== Canis lupus FUCA1 – Alpha-L-fucosidase ==

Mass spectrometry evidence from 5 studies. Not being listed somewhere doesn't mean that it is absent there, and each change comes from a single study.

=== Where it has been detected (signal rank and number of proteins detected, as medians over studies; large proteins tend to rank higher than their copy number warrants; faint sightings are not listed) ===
  endothelial colony-forming cells | #1100 of 7200 (1 study)
  MDCK cells (Canis lupus familiaris with Influenza A virus) | #680 of 1300 (1 study)
  cerebrospinal fluid | #620 of 1000 (1 study)
  SI-6 cells (Canis lupus familiaris with Influenza A virus) | #780 of 1300 (1 study)
  mammary tumor | #1000 of 2000 (1 study)

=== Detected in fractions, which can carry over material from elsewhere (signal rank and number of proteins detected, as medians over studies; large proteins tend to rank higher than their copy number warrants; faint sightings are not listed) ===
  distal colon, mucus | #370 of 3600 (1 study)
  cecum, mucus | #340 of 2700 (1 study)
  proximal colon, mucus | #430 of 3200 (1 study)
  ileum, mucus | #740 of 3100 (1 study)

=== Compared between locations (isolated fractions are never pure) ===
  SEC fraction 3 vs SEC fraction 5, in pooled cerebrospinal fluid from dogs: 6.4x lower (n=3)
  proximal colon vs jejunum, in gastrointestinal mucus from dogs: 13x higher (n=2)